== APZ42_014337, Cytochrome c oxidase subunit, Daphnia magna ==

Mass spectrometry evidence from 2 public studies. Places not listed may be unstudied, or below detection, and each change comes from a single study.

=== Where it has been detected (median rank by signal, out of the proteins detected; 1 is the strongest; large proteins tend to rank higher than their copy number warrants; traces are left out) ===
* whole body [#250 of 4400 (1 study)]
* gut [#410 of 5000 (1 study)]
* whole organism [#600 of 2300 (1 study)]